## ZMO0086 GTP pyrophosphokinase rsh in Zymomonas mobilis

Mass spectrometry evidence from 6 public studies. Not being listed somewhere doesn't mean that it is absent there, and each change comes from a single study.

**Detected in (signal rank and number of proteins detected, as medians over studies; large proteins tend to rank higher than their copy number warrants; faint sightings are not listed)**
cultured cells | no. 530 of 1500 (6 studies, 420 to 720)

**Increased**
cell pellets of Zymomonas mobilis ZM4 expressing Caulobacter crescentus glycosyl hydrolase GH3 | cellobiose-adapted growth vs glucose growth | 1.8-fold (n=3)
extracellular fraction (culture supernatant) of Zymomonas mobilis ZM4 expressing Caulobacter crescentus glycosyl hydrolase GH3 | cellobiose-adapted growth vs glucose growth | 3.1-fold (n=3)
Zymomonas mobilis ZM4 cells grown in rich medium with glucose | aerobic vs anaerobic growth, rich medium, stationary phase | 1.5-fold (n=3)